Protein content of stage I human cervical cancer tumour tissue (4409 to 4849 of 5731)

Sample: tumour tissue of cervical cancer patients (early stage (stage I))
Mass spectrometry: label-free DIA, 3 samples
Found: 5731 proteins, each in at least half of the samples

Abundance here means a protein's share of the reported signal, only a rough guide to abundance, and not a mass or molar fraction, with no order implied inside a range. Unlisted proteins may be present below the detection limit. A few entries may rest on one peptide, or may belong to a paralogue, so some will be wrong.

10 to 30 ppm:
gene_name	accession	protein
ABCF3	Q9NUQ8	ATP-binding cassette sub-family F member 3
ABR	Q12979	Active breakpoint cluster region-related protein
ACACA	Q13085	Acetyl-CoA carboxylase 1
ACAD8	Q9UKU7	Isobutyryl-CoA dehydrogenase, mitochondrial
ACP5	P13686	Tartrate-resistant acid phosphatase type 5
ACSS1	Q9NUB1	Acetyl-coenzyme A synthetase 2-like, mitochondrial
ALG1	Q9BT22	Chitobiosyldiphosphodolichol beta-mannosyltransferase
ALG11	Q2TAA5	GDP-Man:Man(3)GlcNAc(2)-PP-Dol alpha-1,2-mannosyltransferase
ALG3	Q92685	Dol-P-Man:Man(5)GlcNAc(2)-PP-Dol alpha-1,3-mannosyltransferase
ALOX5	P09917	Polyunsaturated fatty acid 5-lipoxygenase
AMPD3	Q01432	AMP deaminase 3
ANKRD22	Q5VYY1	Ankyrin repeat domain-containing protein 22
ANKRD28	O15084	Serine/threonine-protein phosphatase 6 regulatory ankyrin repeat subunit A
ANKRD44	Q8N8A2	Serine/threonine-protein phosphatase 6 regulatory ankyrin repeat subunit B
AP3M2	P53677	AP-3 complex subunit mu-2
APBB1IP	Q7Z5R6	Amyloid beta A4 precursor protein-binding family B member 1-interacting protein
APPL2	Q8NEU8	DCC-interacting protein 13-beta
ARFGEF1	Q9Y6D6	Brefeldin A-inhibited guanine nucleotide-exchange protein 1
ARFIP2	P53365	Arfaptin-2
ARL15	Q9NXU5	ADP-ribosylation factor-like protein 15
ARMC1	Q9NVT9	Armadillo repeat-containing protein 1
ATE1	O95260	Arginyl-tRNA--protein transferase 1
ATF7	P17544	Cyclic AMP-dependent transcription factor ATF-7
ATG5	Q9H1Y0	Autophagy protein 5
AVEN	Q9NQS1	Cell death regulator Aven
BABAM1	Q9NWV8	BRISC and BRCA1-A complex member 1
BCAP29	Q9UHQ4	B-cell receptor-associated protein 29
BET1L	Q9NYM9	BET1-like protein
BRD2	P25440	Bromodomain-containing protein 2
C6orf132	Q5T0Z8	Uncharacterized protein C6orf132
C8orf33	Q9H7E9	UPF0488 protein C8orf33
C8orf82	Q6P1X6	UPF0598 protein C8orf82
CASP6	P55212	Caspase-6
CDC16	Q13042	Cell division cycle protein 16 homolog
CEP170B	Q9Y4F5	Centrosomal protein of 170 kDa protein B
CERT1	Q9Y5P4	Ceramide transfer protein
CFAP298	P57076	Cilia- and flagella-associated protein 298
CGNL1	Q0VF96	Cingulin-like protein 1
CHAMP1	Q96JM3	Chromosome alignment-maintaining phosphoprotein 1
CHCHD1	Q96BP2	Small ribosomal subunit protein mS37
CHCHD5	Q9BSY4	Coiled-coil-helix-coiled-coil-helix domain-containing protein 5
CHD9/CHD7/CHD8	Q3L8U1	Chromodomain-helicase-DNA-binding protein 9
CHDH	Q8NE62	Choline dehydrogenase, mitochondrial
CHST14	Q8NCH0	Carbohydrate sulfotransferase 14
CHTF18	Q8WVB6	Chromosome transmission fidelity protein 18 homolog
CIAO2B	Q9Y3D0	Cytosolic iron-sulfur assembly component 2B
CLSTN1	O94985	Calsyntenin-1
CLYBL	Q8N0X4	Citramalyl-CoA lyase, mitochondrial
CMIP	Q8IY22	C-Maf-inducing protein
COQ3	Q9NZJ6	Ubiquinone biosynthesis O-methyltransferase, mitochondrial
CPD	O75976	Carboxypeptidase D
CPNE2	Q96FN4	Copine-2
CRELD1	Q96HD1	Protein disulfide isomerase CRELD1
CTCF	P49711	Transcriptional repressor CTCF
CUL4B	Q13620	Cullin-4B
CUTC	Q9NTM9	Copper homeostasis protein cutC homolog
CYBRD1	Q53TN4	Plasma membrane ascorbate-dependent reductase CYBRD1
DAGLB	Q8NCG7	Diacylglycerol lipase-beta
DAPK3	O43293	Death-associated protein kinase 3
DCTN6	O00399	Dynactin subunit 6
DCUN1D5	Q9BTE7	DCN1-like protein 5
DDX19B	Q9UMR2	ATP-dependent RNA helicase DDX19B
DEPTOR	Q8TB45	DEP domain-containing mTOR-interacting protein
DLGAP4	Q9Y2H0	Disks large-associated protein 4
DUOX1	Q9NRD9	Dual oxidase 1
DYSF	O75923	Dysferlin
EHBP1L1	Q8N3D4	EH domain-binding protein 1-like protein 1
EHMT1	Q9H9B1	Histone-lysine N-methyltransferase EHMT1
EHMT2	Q96KQ7	Histone-lysine N-methyltransferase EHMT2
EIF1AD	Q8N9N8	Probable RNA-binding protein EIF1AD
EIF4E2	O60573	Eukaryotic translation initiation factor 4E type 2
ELMO1	Q92556	Engulfment and cell motility protein 1
ELMO2	Q96JJ3	Engulfment and cell motility protein 2
ELOF1	P60002	Transcription elongation factor 1 homolog
ELOVL1	Q9BW60	Very long chain fatty acid elongase 1
ENSG00000048828	ENST00000652239	
ENSG00000064666	ENST00000607102	
ENSG00000078808	ENST00000360001	
ENSG00000153956	ENST00000356253	
ENSG00000171345	ENST00000593096	
ENSG00000281887	ENST00000611999	
EOGT	Q5NDL2	EGF domain-specific O-linked N-acetylglucosamine transferase
EPB41L3	Q9Y2J2	Band 4.1-like protein 3
ERCC2	P18074	General transcription and DNA repair factor IIH helicase subunit XPD
EXOSC10	Q01780	Exosome complex component 10
EYA3	Q99504	Protein phosphatase EYA3
F12	P00748	Coagulation factor XII
FARS2	O95363	Phenylalanine--tRNA ligase, mitochondrial
FAS	P25445	Tumor necrosis factor receptor superfamily member 6
FBXO2	Q9UK22	F-box only protein 2
FRMD6	Q96NE9	FERM domain-containing protein 6
GHDC	Q8N2G8	GH3 domain-containing protein
GMEB2	Q9UKD1	Glucocorticoid modulatory element-binding protein 2
GNAQ	P50148	Guanine nucleotide-binding protein G(q) subunit alpha
GNB1L	Q9BYB4	Guanine nucleotide-binding protein subunit beta-like protein 1
GNL3	Q9BVP2	Guanine nucleotide-binding protein-like 3
GSK3A	P49840	Glycogen synthase kinase-3 alpha
GTF2B	Q00403	Transcription initiation factor IIB
GTF2H2/GTF2H2C	Q13888	General transcription factor IIH subunit 2
GTF3C3	Q9Y5Q9	General transcription factor 3C polypeptide 3
GTF3C5	Q9Y5Q8	General transcription factor 3C polypeptide 5
GZMA	P12544	Granzyme A
HAPLN3	Q96S86	Hyaluronan and proteoglycan link protein 3
HDDC2	Q7Z4H3	5'-deoxynucleotidase HDDC2
HEATR1	Q9H583	HEAT repeat-containing protein 1
HIGD2A	Q9BW72	HIG1 domain family member 2A, mitochondrial
HIRIP3	Q9BW71	HIRA-interacting protein 3
HOPX	Q9BPY8	Homeodomain-only protein
HRAS	P01112	GTPase HRas
HSCB	Q8IWL3	Iron-sulfur cluster co-chaperone protein HscB
HSPA12A	O43301	Heat shock 70 kDa protein 12A
IFI44L	Q53G44	Interferon-induced protein 44-like
IFT20	Q8IY31	Intraflagellar transport protein 20 homolog
IGFBP4	P22692	Insulin-like growth factor-binding protein 4
INTS9	Q9NV88	Integrator complex subunit 9
ISCA2	Q86U28	Iron-sulfur cluster assembly 2 homolog, mitochondrial
ITGAX	P20702	Integrin alpha-X
ITIH3	Q06033	Inter-alpha-trypsin inhibitor heavy chain H3
ITM2B	Q9Y287	Integral membrane protein 2B
ITPR3	Q14573	Inositol 1,4,5-trisphosphate-gated calcium channel ITPR3
KIF11	P52732	Kinesin-like protein KIF11
KRT72	Q14CN4	Keratin, type II cytoskeletal 72
LAIR2/LAIR1	Q6ISS4	Leukocyte-associated immunoglobulin-like receptor 2
LARP7	Q4G0J3	La-related protein 7
LAS1L	Q9Y4W2	Ribosomal biogenesis protein LAS1L
LDAH	Q9H6V9	Lipid droplet-associated hydrolase
LGALSL	Q3ZCW2	Galectin-related protein
MAP2K3	P46734	Dual specificity mitogen-activated protein kinase kinase 3
MAU2	Q9Y6X3	MAU2 chromatid cohesion factor homolog
MCRIP1	C9JLW8	Mapk-regulated corepressor-interacting protein 1
MEIS1/MEIS2	O00470	Homeobox protein Meis1
MEPCE	Q7L2J0	7SK snRNA methylphosphate capping enzyme
METTL3	Q86U44	N(6)-adenosine-methyltransferase catalytic subunit METTL3
MFAP5	Q13361	Microfibrillar-associated protein 5
MFN1	Q8IWA4	Mitofusin-1
MIA2	Q96PC5	Melanoma inhibitory activity protein 2
MINK1	Q8N4C8	Misshapen-like kinase 1
MIPEP	Q99797	Mitochondrial intermediate peptidase
MKRN2	Q9H000	E3 ubiquitin-protein ligase makorin-2
MMAB	Q96EY8	Corrinoid adenosyltransferase MMAB
MON1B	Q7L1V2	Vacuolar fusion protein MON1 homolog B
MON2	Q7Z3U7	Protein MON2 homolog
MOSPD2	Q8NHP6	Motile sperm domain-containing protein 2
MPRIP	Q6WCQ1	Myosin phosphatase Rho-interacting protein
MRPL1	Q9BYD6	Large ribosomal subunit protein uL1m
MRPS6	P82932	Small ribosomal subunit protein bS6m
MTHFS	P49914	5-formyltetrahydrofolate cyclo-ligase
MTMR1	Q13613	Phosphatidylinositol-3-phosphate phosphatase MTMR1
MTMR12	Q9C0I1	Myotubularin-related protein 12
MTOR	P42345	Serine/threonine-protein kinase mTOR
MYD88	Q99836	Myeloid differentiation primary response protein MyD88
NAA25	Q14CX7	N-alpha-acetyltransferase 25, NatB auxiliary subunit
NBN	O60934	Nibrin
NCAPD2	Q15021	Condensin complex subunit 1
NFKB2	Q00653	Nuclear factor NF-kappa-B p100 subunit
NFS1	Q9Y697	Cysteine desulfurase
NGLY1	Q96IV0	Peptide-N(4)-(N-acetyl-beta-glucosaminyl)asparagine amidase
NHERF2	Q15599	Na(+)/H(+) exchange regulatory cofactor NHE-RF2
NIPA1	Q7RTP0	Magnesium transporter NIPA1
NME7	Q9Y5B8	Nucleoside diphosphate kinase homolog 7
NXN	Q6DKJ4	Nucleoredoxin
OARD1	Q9Y530	ADP-ribose glycohydrolase OARD1
OGFR	Q9NZT2	Opioid growth factor receptor
OLFM4	Q6UX06	Olfactomedin-4
ORMDL2/ORMDL1	Q53FV1	ORM1-like protein 2
OVCA2	Q8WZ82	Esterase OVCA2
PADI4	Q9UM07	Protein-arginine deiminase type-4
PAM	P19021	Peptidyl-glycine alpha-amidating monooxygenase
PDLIM3	Q53GG5	PDZ and LIM domain protein 3
PDXP	Q96GD0	Chronophin
PES1	O00541	Pescadillo homolog
PGK2	P07205	Phosphoglycerate kinase 2
PGLYRP1	O75594	Peptidoglycan recognition protein 1
PHF14	O94880	PHD finger protein 14
PHLDB1	Q86UU1	Pleckstrin homology-like domain family B member 1
PIGK	Q92643	GPI-anchor transamidase
PLEKHA1	Q9HB21	Pleckstrin homology domain-containing family A member 1
PLEKHF2	Q9H8W4	Pleckstrin homology domain-containing family F member 2
PLTP	P55058	Phospholipid transfer protein
PNPLA6	Q8IY17	Patatin-like phospholipase domain-containing protein 6
POLA2	Q14181	DNA polymerase alpha subunit B
POLB	P06746	DNA polymerase beta
POLE4	Q9NR33	DNA polymerase epsilon subunit 4
POLR1G	O15446	DNA-directed RNA polymerase I subunit RPA34
POLR2J/POLR2J2/POLR2J3	P52435	DNA-directed RNA polymerase II subunit RPB11-a
POLR3C	Q9BUI4	DNA-directed RNA polymerase III subunit RPC3
PPP1R10	Q96QC0	Serine/threonine-protein phosphatase 1 regulatory subunit 10
PPP2R5C	Q13362	Serine/threonine-protein phosphatase 2A 56 kDa regulatory subunit gamma isoform
PPP4R1	Q8TF05	Serine/threonine-protein phosphatase 4 regulatory subunit 1
PPP6R1	Q9UPN7	Serine/threonine-protein phosphatase 6 regulatory subunit 1
PRRC2A	P48634	Protein PRRC2A
PRRX1/PRRX2	P54821	Paired mesoderm homeobox protein 1
PSMG4	Q5JS54	Proteasome assembly chaperone 4
PTK2B	Q14289	Protein-tyrosine kinase 2-beta
PXN	P49023	Paxillin
RAB3IL1	Q8TBN0	Guanine nucleotide exchange factor for Rab-3A
RAB8A	P61006	Ras-related protein Rab-8A
RABEP1	Q15276	Rab GTPase-binding effector protein 1
RABGEF1	Q9UJ41	Rab5 GDP/GTP exchange factor
RBM38/RBM24	Q9H0Z9	RNA-binding protein 38
RBMXL1	Q96E39	RNA binding motif protein, X-linked-like-1
RBPJ	Q06330	Recombining binding protein suppressor of hairless
RCSD1	Q6JBY9	CapZ-interacting protein
RETSAT	Q6NUM9	All-trans-retinol 13,14-reductase
RHBDD2	Q6NTF9	Rhomboid domain-containing protein 2
RNASEH2A	O75792	Ribonuclease H2 subunit A
RNF113A	O15541	E3 ubiquitin-protein ligase RNF113A
RPS6KA1	Q15418	Ribosomal protein S6 kinase alpha-1
RPS6KA4	O75676	Ribosomal protein S6 kinase alpha-4
RRM2B	Q7LG56	Ribonucleoside-diphosphate reductase subunit M2 B
RRS1	Q15050	Ribosome biogenesis regulatory protein homolog
RWDD4	Q6NW29	RWD domain-containing protein 4
SARG	Q9BW04	Specifically androgen-regulated gene protein
SBF1	O95248	Myotubularin-related protein 5
SCAF1	Q9H7N4	Splicing factor, arginine/serine-rich 19
SCO2	O43819	Protein SCO2 homolog, mitochondrial
SHC1	P29353	SHC-transforming protein 1
SIPA1L3	O60292	Signal-induced proliferation-associated 1-like protein 3
SIX4	Q9UIU6	Homeobox protein SIX4
SKIC3	Q6PGP7	Superkiller complex protein 3
SLC27A1	Q6PCB7	Long-chain fatty acid transport protein 1
SLC27A4	Q6P1M0	Long-chain fatty acid transport protein 4
SLC33A1	O00400	Acetyl-coenzyme A transporter 1
SLC35A2	P78381	UDP-galactose translocator
SLC4A1AP	Q9BWU0	Kanadaptin
SLC7A5	Q01650	Large neutral amino acids transporter small subunit 1
SLC9A1	P19634	Sodium/hydrogen exchanger 1
SLFN11	Q7Z7L1	Schlafen family member 11
SMARCD2	Q92925	SWI/SNF-related matrix-associated actin-dependent regulator of chromatin subfamily D member 2
SMC6	Q96SB8	Structural maintenance of chromosomes protein 6
SMG9	Q9H0W8	Nonsense-mediated mRNA decay factor SMG9
SNX17	Q15036	Sorting nexin-17
SPC24	Q8NBT2	Kinetochore protein Spc24
SPG21	Q9NZD8	Maspardin
SPINT2	O43291	Kunitz-type protease inhibitor 2
SRXN1	Q9BYN0	Sulfiredoxin-1
ST14	Q9Y5Y6	Suppressor of tumorigenicity 14 protein
ST6GAL1	P15907	Beta-galactoside alpha-2,6-sialyltransferase 1
STON2	Q8WXE9	Stonin-2
STRIP1	Q5VSL9	Striatin-interacting protein 1
STX5	Q13190	Syntaxin-5
STX8	Q9UNK0	Syntaxin-8
STXBP1	P61764	Syntaxin-binding protein 1
SUPT6H	Q7KZ85	Transcription elongation factor SPT6
TAOK3	Q9H2K8	Serine/threonine-protein kinase TAO3
TAPBPL	Q9BX59	Tapasin-related protein
TBC1D13	Q9NVG8	TBC1 domain family member 13
TBCD	Q9BTW9	Tubulin-specific chaperone D
TCIRG1	Q13488	V-type proton ATPase 116 kDa subunit a 3
TERF2	Q15554	Telomeric repeat-binding factor 2
TEX10	Q9NXF1	Testis-expressed protein 10
THOC5	Q13769	THO complex subunit 5
TIMMDC1	Q9NPL8	Complex I assembly factor TIMMDC1, mitochondrial
TIMP3	P35625	Metalloproteinase inhibitor 3
TJAP1	Q5JTD0	Tight junction-associated protein 1
TM7SF2	O76062	Delta(14)-sterol reductase TM7SF2
TMBIM1	Q969X1	Protein lifeguard 3
TMEM120A	Q9BXJ8	Transmembrane protein 120A
TMEM179B	Q7Z7N9	Transmembrane protein 179B
TMEM209	Q96SK2	Transmembrane protein 209
TMEM214	Q6NUQ4	Transmembrane protein 214
TMEM40	Q8WWA1	Transmembrane protein 40
TMEM87B	Q96K49	Transmembrane protein 87B
TMF1	P82094	TATA element modulatory factor
TMX3	Q96JJ7	Protein disulfide-isomerase TMX3
TOR1AIP2	Q8NFQ8	Torsin-1A-interacting protein 2
TRAPPC2L	Q9UL33	Trafficking protein particle complex subunit 2-like protein
TRAPPC9	Q96Q05	Trafficking protein particle complex subunit 9
TRIM47	Q96LD4	E3 ubiquitin-protein ligase TRIM47
TRUB1	Q8WWH5	Pseudouridylate synthase TRUB1
TUBB4A	P04350	Tubulin beta-4A chain
TUBGCP2	Q9BSJ2	Gamma-tubulin complex component 2
UACA	Q9BZF9	Uveal autoantigen with coiled-coil domains and ankyrin repeats
UBL7	Q96S82	Ubiquitin-like protein 7
UPF3B	Q9BZI7	Regulator of nonsense transcripts 3B
USE1	Q9NZ43	Vesicle transport protein USE1
USF1	P22415	Upstream stimulatory factor 1
UTP25	Q68CQ4	U3 small nucleolar RNA-associated protein 25 homolog
VASN	Q6EMK4	Vasorin
VIRMA	Q69YN4	Protein virilizer homolog
VPS33A	Q96AX1	Vacuolar protein sorting-associated protein 33A
VPS45	Q9NRW7	Vacuolar protein sorting-associated protein 45
VPS4A	Q9UN37	Vacuolar protein sorting-associated protein 4A
VPS53	Q5VIR6	Vacuolar protein sorting-associated protein 53 homolog
WARS2	Q9UGM6	Tryptophan--tRNA ligase, mitochondrial
WASHC5	Q12768	WASH complex subunit 5
WDR13	Q9H1Z4	WD repeat-containing protein 13
WDR55	Q9H6Y2	WD repeat-containing protein 55
WIPF2	Q8TF74	WAS/WASL-interacting protein family member 2
WIPI2	Q9Y4P8	WD repeat domain phosphoinositide-interacting protein 2
WTAP	Q15007	Pre-mRNA-splicing regulator WTAP
XAB2	Q9HCS7	Pre-mRNA-splicing factor SYF1
YIPF2	Q9BWQ6	Protein YIPF2
ZBTB7A	O95365	Zinc finger and BTB domain-containing protein 7A
ZC3H4	Q9UPT8	Zinc finger CCCH domain-containing protein 4
ZC3HAV1L	Q96H79	Zinc finger CCCH-type antiviral protein 1-like
ZFAND6	Q6FIF0	AN1-type zinc finger protein 6
ZFYVE16	Q7Z3T8	Zinc finger FYVE domain-containing protein 16
ZNF385A	Q96PM9	Zinc finger protein 385A
ZNRD2	O60232	Protein ZNRD2
ZZEF1	O43149	Zinc finger ZZ-type and EF-hand domain-containing protein 1

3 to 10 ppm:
gene	accession	protein_name
ACP3	P15309	Prostatic acid phosphatase
ACSL5	Q9ULC5	Long-chain-fatty-acid--CoA ligase 5
AFG2A	Q8NB90	ATPase family gene 2 protein homolog A
ANKHD1	Q8IWZ3	Ankyrin repeat and KH domain-containing protein 1
ANLN	Q9NQW6	Anillin
APOM	O95445	Apolipoprotein M
ARRB1	P49407	Beta-arrestin-1
ATM	Q13315	Serine-protein kinase ATM
ATRX	P46100	Transcriptional regulator ATRX
BCS1L	Q9Y276	Mitochondrial chaperone BCS1
BPTF	Q12830	Nucleosome-remodeling factor subunit BPTF
BRD8	Q9H0E9	Bromodomain-containing protein 8
BRI3BP	Q8WY22	BRI3-binding protein
BTAF1	O14981	TATA-binding protein-associated factor 172
BTN3A3	O00478	Butyrophilin subfamily 3 member A3
C1orf52	Q8N6N3	UPF0690 protein C1orf52
CAMK1D	Q8IU85	Calcium/calmodulin-dependent protein kinase type 1D
CASP8	Q14790	Caspase-8
CCDC158	Q5M9N0	Coiled-coil domain-containing protein 158
CDK6	Q00534	Cyclin-dependent kinase 6
CHRAC1	Q9NRG0	Chromatin accessibility complex protein 1
CLIP2	Q9UDT6	CAP-Gly domain-containing linker protein 2
CPN1	P15169	Carboxypeptidase N catalytic chain
CYBC1	Q9BQA9	Cytochrome b-245 chaperone 1
CYP20A1	Q6UW02	Cytochrome P450 20A1
DAB2IP	Q5VWQ8	Disabled homolog 2-interacting protein
DCP1A	Q9NPI6	mRNA-decapping enzyme 1A
DHRS7B	Q6IAN0	Dehydrogenase/reductase SDR family member 7B
DHX32	Q7L7V1	Putative pre-mRNA-splicing factor ATP-dependent RNA helicase DHX32
DIDO1	Q9BTC0	Death-inducer obliterator 1
DOCK1	Q14185	Dedicator of cytokinesis protein 1
EFL1	Q7Z2Z2	Elongation factor-like GTPase 1
EIF2D	P41214	Eukaryotic translation initiation factor 2D
ELAC2	Q9BQ52	Zinc phosphodiesterase ELAC protein 2
ENSG00000116584	ENST00000673475	
ENSG00000124228	ENST00000371764	
ENSG00000140464	ENST00000567606	
ENSG00000249590	ENST00000439838	
EPM2AIP1	Q7L775	EPM2A-interacting protein 1
EVI2B	P34910	Protein EVI2B
FCGR2A	P12318	Low affinity immunoglobulin gamma Fc region receptor II-a
FIBP	O43427	Acidic fibroblast growth factor intracellular-binding protein
FOXO3	O43524	Forkhead box protein O3
GEMIN5	Q8TEQ6	Gem-associated protein 5
GINS3	Q9BRX5	DNA replication complex GINS protein PSF3
GIPC2	Q8TF65	PDZ domain-containing protein GIPC2
GOLM1	Q8NBJ4	Golgi membrane protein 1
GSDME	O60443	Gasdermin-E
GTF2E2	P29084	Transcription initiation factor IIE subunit beta
HELLS	Q9NRZ9	Lymphoid-specific helicase
HOOK2	Q96ED9	Protein Hook homolog 2
HTT	P42858	Huntingtin
IFI44	Q8TCB0	Interferon-induced protein 44
IFIH1	Q9BYX4	Interferon-induced helicase C domain-containing protein 1
ILRUN	Q9H6K1	Protein ILRUN
INPP5F	Q9Y2H2	Phosphatidylinositide phosphatase SAC2
INPP5K	Q9BT40	Inositol polyphosphate 5-phosphatase K
INTS14	Q96SY0	Integrator complex subunit 14
INTS3	Q68E01	Integrator complex subunit 3
INTS7	Q9NVH2	Integrator complex subunit 7
IPO13	O94829	Importin-13
KMT2A	Q03164	Histone-lysine N-methyltransferase 2A
KRT2	P35908	Keratin, type II cytoskeletal 2 epidermal
KRT85	P78386	Keratin, type II cuticular Hb5
LEO1	Q8WVC0	RNA polymerase-associated protein LEO1
LIG3	P49916	DNA ligase 3
LMF2	Q9BU23	Lipase maturation factor 2
LRSAM1	Q6UWE0	E3 ubiquitin-protein ligase LRSAM1
LSG1	Q9H089	Large subunit GTPase 1 homolog
MACF1	Q9UPN3	Microtubule-actin cross-linking factor 1, isoforms 1/2/3/4/5
MAN1A1	P33908	Mannosyl-oligosaccharide 1,2-alpha-mannosidase IA
MAN1A2	O60476	Mannosyl-oligosaccharide 1,2-alpha-mannosidase IB
MAN1B1	Q9UKM7	Endoplasmic reticulum mannosyl-oligosaccharide 1,2-alpha-mannosidase
MAPK9	P45984	Mitogen-activated protein kinase 9
MED29	Q9NX70	Mediator of RNA polymerase II transcription subunit 29
MRFAP1	Q9Y605	MORF4 family-associated protein 1
MRGBP	Q9NV56	MRG/MORF4L-binding protein
MRPL17	Q9NRX2	Large ribosomal subunit protein bL17m
MRTFB	Q9ULH7	Myocardin-related transcription factor B
MYCBP2	O75592	E3 ubiquitin-protein ligase MYCBP2
NAB1	Q13506	NGFI-A-binding protein 1
NACC2/NACC1	Q96BF6	Nucleus accumbens-associated protein 2
NAT1	P18440	Arylamine N-acetyltransferase 1
NCAPD3	P42695	Condensin-2 complex subunit D3
NCF1	P14598	Neutrophil cytosol factor 1
NEDD4	P46934	E3 ubiquitin-protein ligase NEDD4
NFIA	Q12857	Nuclear factor 1 A-type
NOP9	Q86U38	Nucleolar protein 9
NPL	Q9BXD5	N-acetylneuraminate lyase
NUDT16L1	Q9BRJ7	Tudor-interacting repair regulator protein
OTUD7B	Q6GQQ9	OTU domain-containing protein 7B
PCYT2	Q99447	Ethanolamine-phosphate cytidylyltransferase
PEX3	P56589	Peroxisomal biogenesis factor 3
PHACTR4	Q8IZ21	Phosphatase and actin regulator 4
PHKG2	P15735	Phosphorylase b kinase gamma catalytic chain, liver/testis isoform
PIAS3	Q9Y6X2	E3 SUMO-protein ligase PIAS3
PIAS4	Q8N2W9	E3 SUMO-protein ligase PIAS4
PIEZO1	Q92508	Piezo-type mechanosensitive ion channel component 1
PITX1	P78337	Pituitary homeobox 1
PKP4	Q99569	Plakophilin-4
PLXNA2	O75051	Plexin-A2
PNO1	Q9NRX1	RNA-binding protein PNO1
RABEP2	Q9H5N1	Rab GTPase-binding effector protein 2
REL	Q04864	Proto-oncogene c-Rel
RFC1	P35251	Replication factor C subunit 1
RNF170	Q96K19	E3 ubiquitin-protein ligase RNF170
ROBO1	Q9Y6N7	Roundabout homolog 1
RRP9	O43818	U3 small nucleolar RNA-interacting protein 2
SCLY	Q96I15	Selenocysteine lyase
SCYL2	Q6P3W7	SCY1-like protein 2
SDE2	Q6IQ49	Splicing regulator SDE2
SEC16A	O15027	Protein transport protein Sec16A
SGCD	Q92629	Delta-sarcoglycan
SLC27A3	Q5K4L6	Long-chain fatty acid transport protein 3
SNCG	O76070	Gamma-synuclein
STAP2	Q9UGK3	Signal-transducing adaptor protein 2
STEEP1	Q9H5V9	STING ER exit protein
SULT1A3/SULT1A4	P0DMM9	Sulfotransferase 1A3
SUPV3L1	Q8IYB8	ATP-dependent RNA helicase SUPV3L1, mitochondrial
TBC1D10C	Q8IV04	Carabin
TBC1D2B	Q9UPU7	TBC1 domain family member 2B
TEX264	Q9Y6I9	Testis-expressed protein 264
THOC2	Q8NI27	THO complex subunit 2
TMCO4	Q5TGY1	Transmembrane and coiled-coil domain-containing protein 4
TRIM2	Q9C040	Tripartite motif-containing protein 2
TRIM33	Q9UPN9	E3 ubiquitin-protein ligase TRIM33
TRIM5	Q9C035	Tripartite motif-containing protein 5
TRIP4	Q15650	Activating signal cointegrator 1
TTC27	Q6P3X3	Tetratricopeptide repeat protein 27
TYMS	P04818	Thymidylate synthase
UBE2R2	Q712K3	Ubiquitin-conjugating enzyme E2 R2
UBR7	Q8N806	Putative E3 ubiquitin-protein ligase UBR7
UQCC2	Q9BRT2	Ubiquinol-cytochrome c reductase complex assembly factor 2
USP12/USP46	O75317	Ubiquitin carboxyl-terminal hydrolase 12
VPS41	P49754	Vacuolar protein sorting-associated protein 41 homolog
VWA8	A3KMH1	von Willebrand factor A domain-containing protein 8
WAC	Q9BTA9	WW domain-containing adapter protein with coiled-coil
WIZ	O95785	Protein Wiz
XIAP	P98170	E3 ubiquitin-protein ligase XIAP
ZMIZ2/ZMIZ1	Q8NF64	Zinc finger MIZ domain-containing protein 2